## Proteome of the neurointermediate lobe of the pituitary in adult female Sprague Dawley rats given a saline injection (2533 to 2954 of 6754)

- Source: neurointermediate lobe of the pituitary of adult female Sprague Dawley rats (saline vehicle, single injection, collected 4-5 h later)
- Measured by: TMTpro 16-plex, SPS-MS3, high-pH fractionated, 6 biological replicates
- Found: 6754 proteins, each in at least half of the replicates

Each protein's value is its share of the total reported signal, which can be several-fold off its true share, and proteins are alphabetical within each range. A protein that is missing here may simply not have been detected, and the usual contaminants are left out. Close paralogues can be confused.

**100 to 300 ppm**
- Acap2
- P16391, RT1 class I histocompatibility antigen, AA alpha chain
- Sms-ps1
- Tnpo3

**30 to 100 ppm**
- A0A8I6A8X0, Uncharacterized protein
- A0A8I6AE36, Uncharacterized protein
- AABR07044388.2
- AABR07054266.1
- Aamp
- Aarsd1
- Abca9
- Abcb8
- Abcc3
- Abcf2
- Abcg3l4
- Abhd14b
- Ablim1
- Acaa1a
- Acadm
- Acadsb
- Acot2
- Acsl6
- Adh1
- Agfg1
- Agps
- Ahctf1
- Ahcyl1
- Ak5
- Anapc4
- Angpt1
- Ankmy2
- Anks1a
- Ano10
- Ap3m2
- Ap3s1
- Apbb1
- Apc
- Aplp2
- Arfgap2
- Arhgef1
- Arhgef12
- Arhgef2
- Arl6ip5
- Armcx2
- Arpp19
- Arsb
- Aspscr1
- Astn1
- Atg2b
- Atl2
- Atm
- Atox1
- Atp2b3
- Atp2c1
- Atrx
- Bag2
- Bag4
- Bbs9
- Bcl2l13
- Bud31
- C2cd5
- Cab39l
- Camk2a
- Capn6
- Cbr3
- Ccdc88a
- Ccs
- Cd1d
- Cd48
- Cdc26
- Cenpv
- Cep131
- Cep170b
- Cfdp1
- Chchd6
- Chit1
- Chmp2a
- Chp1
- Clcn3
- Cnot10
- Cnot3
- Cntn2
- Cog2
- Col18a1
- Colec12
- Commd1
- Coq8b
- Cpne1
- Cpxm1
- Crbn
- Crp
- Cspg4
- Cspg5
- Cstb
- Ctnnal1
- Cyb5a
- Dab2
- Dbi
- Dcaf7
- Denr
- Des
- Dhrs7
- Dhrs7b
- Dip2a
- Dipk1b
- Diras1
- Dlg2
- Dlgap4
- Dnaja3
- Dnajb2
- Dnajc19
- Dnmt1
- Dus3l
- Dusp3
- Dynlrb1
- Ece2
- Echdc1
- Edf1
- Eif2ak4
- Eif2b3
- Eif3j
- Eif4e
- Eif6
- Elp3
- Elp5
- Emc3
- Emd
- Enah
- Enpp5
- ENSRNOG00000069456
- Eny2
- Epdr1
- Epm2aip1
- Epn1
- Epn2
- Ergic3
- Ero1b
- Esm1
- Esrp1
- Exoc3
- F12
- Fads2
- Fam20b
- Fam219a
- Fam234a
- Fbll1
- Fkbp9
- Fmnl2
- Fmnl3
- Fnta
- Gabarap
- Gad2
- Galk1
- Gamt
- Ganc
- Gapdh-ps2
- Gcdh
- Ggct
- Gnb3
- Golim4
- Golph3
- Gpc1
- Gpm6b
- Gpr158
- Grid2
- Gsdme
- Gsk3a
- Gtpbp1
- Habp4
- Hddc3
- Hmbs
- Hmga1
- Hmgb2
- Hmgcl
- Hmgn2
- Hmox2
- Hnrnpa1
- Hspa12b
- Hyi
- Igfbp7
- Igsf8
- Ilvbl
- Ip6k1
- Iqcb1
- Irgq
- Isca1
- Itga7
- Itih1
- Itm2b
- Itm2c
- Jakmip2
- Kank2
- Kcnab2
- Kidins220
- Kif5a
- Kpna6
- Kyat1
- Lamtor1
- Lars2
- Lclat1
- Lcmt1
- Lgals3
- Lin7c
- Lnpk
- LOC100361060
- LOC100362298
- LOC100911365
- LOC108348175
- Man2a1
- Man2b1
- Map4k5
- Mark2
- Mavs
- Mdga2
- Memo1
- Mme
- Mob2
- Mrpl27
- Mrpl28
- Mrpl3
- Mrpl41
- Mrps22
- Mtarc2
- Mtmr1
- Mtx3
- Myrip
- Naaladl2
- Nadk2
- Ncam2
- Ncbp1
- Ndel1
- Ndufb6
- Ndufb7
- Ndufs8
- Nectin1
- Nek7
- Nelfcd
- Nfu1
- Niban1
- Nrcam
- Nrxn2
- Ntrk3
- Nudt2
- Numb
- Nup210
- Nwd2
- Nxn
- Ociad2
- Olfml3
- Osgep
- Oxsm
- Pafah2
- Parg
- Parn
- Pbrm1
- Pcdh1
- Pdcd6
- Pde4b
- Pde4d
- Pdlim7
- Pdp1
- Pef1
- Pex5l
- Pgghg
- Pgrmc1
- Pgrmc2
- Phf5a
- Phka1
- Phkb
- Phkg2
- Pin4
- Pip4p2
- Pip5k1c
- Pkn1
- Pkp3
- Pkp4
- Plcg1
- Plekha1
- Pnpla6
- Pon1
- Ppp1r1a
- Ppp2ca
- Ppp2cb
- Ppp3ca
- Ppp6c
- Prkag1
- Prkce
- Prpf19
- Prrc1
- Psme4
- Psph
- Pten
- Ptk2
- Ptprf
- Ptprj
- Ptrhd1
- Pum1
- Pycard
- Qprt
- Qsox2
- Rab22a
- Rab23
- Rab27a
- Rab39a
- Rab6b
- Rabgap1l
- Rabgef1
- Raly
- Rapgef4
- Rasal2
- Raver1
- Rb1cc1
- Rcc2
- Rdh14
- Rdh5
- RGD1311345
- RGD1311703
- RGD1561636
- Rhot2
- Ric8a
- Rilpl1
- Rmc1
- Rpl12
- Rpl24
- Rpl27
- Rpl35al1
- Rprd1b
- Rprd2
- Rps20
- Rras
- Rtn3
- Rusf1
- Sarm1
- Scfd2
- Sepsecs
- Sept8
- Serpine2
- Setd3
- Sfxn3
- Sh3bgr
- Sirpa
- Sirt5
- Slc12a9
- Slc25a22
- Slc25a46
- Slc27a4
- Slc38a10
- Slc39a7
- Slc4a4
- Slc7a14
- Slc9a1
- Slc9a6
- Smad4
- Smap1
- Smarca4
- Snrpa
- Snrpa1
- Sntb1
- Snw1
- Snx4
- Sort1
- Sos1
- Spag7
- Sparc
- Spryd4
- Sptlc2
- Src
- Srek1
- Ssbp1
- Ssr1
- Stat2
- Stk26
- Strip1
- Stub1
- Suox
- Supv3l1
- Sympk
- Tap1
- Tbc1d9b
- Tdrkh
- Tenm3
- Tfpi
- Thnsl1
- Thoc2
- Tmem178a
- Tmem30a
- Tmem63c
- Tmx2
- Tns3
- Tpd52l1
- Tprg1l
- Tra2b
- Trappc13
- Trappc4
- Trim32
- Trir
- Trrap
- Tspan7
- Ttc38
- Tubgcp3
- Twf2
- U2surp
- Uba7
- Ubap2
- Ufsp2
- Upf3b
- Uros
- Usp39
- Vamp7
- Vav2
- Vps18
- Vps26a
- Vps36
- Vtn
- Washc3
- Wdr35
- Wdr5
- Wipi2
- Wtap
- Yipf3
- Zc3hav1
- Zmat2